# Caenorhabditis elegans Succinate dehydrogenase assembly factor 2, mitochondrial (Y57A10A.29) [Q9NA72]

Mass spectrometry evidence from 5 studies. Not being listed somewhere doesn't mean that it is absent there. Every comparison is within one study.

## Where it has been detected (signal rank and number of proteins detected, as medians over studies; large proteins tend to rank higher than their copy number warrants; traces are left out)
  young adult [rank 2800 of 5400 (1 study)]
  whole organism [rank 2700 of 4800 (2 studies, 2100 to 3300)]
  whole animal [rank 3000 of 4300 (1 study)]

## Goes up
  whole adult C. elegans worms | day 5 vs day 1 of adulthood, wild type | 1.7-fold (n=4)